# PDGFA associated protein 1 (PDAP1) in Canis lupus

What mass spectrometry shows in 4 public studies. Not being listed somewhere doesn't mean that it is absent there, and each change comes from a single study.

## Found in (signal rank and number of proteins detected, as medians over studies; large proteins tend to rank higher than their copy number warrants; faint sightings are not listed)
* endothelial colony-forming cells [rank 1300 of 7200 (1 study)]
* MDCK cells (Canis lupus familiaris with Influenza A virus) [rank 770 of 1300 (1 study)]
* SI-6 cells (Canis lupus familiaris with Influenza A virus) [rank 790 of 1300 (1 study)]

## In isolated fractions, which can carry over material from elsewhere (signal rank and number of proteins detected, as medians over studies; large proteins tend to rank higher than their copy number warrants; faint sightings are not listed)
* proximal colon, mucus [rank 830 of 3200 (1 study)]

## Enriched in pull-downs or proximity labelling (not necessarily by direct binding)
* BirA*-Afadin fusions vs BirA* alone, in streptavidin pull-downs of biotinylated proteins from MDCK T23 cells: quantified only in Afadin BioID (n=2)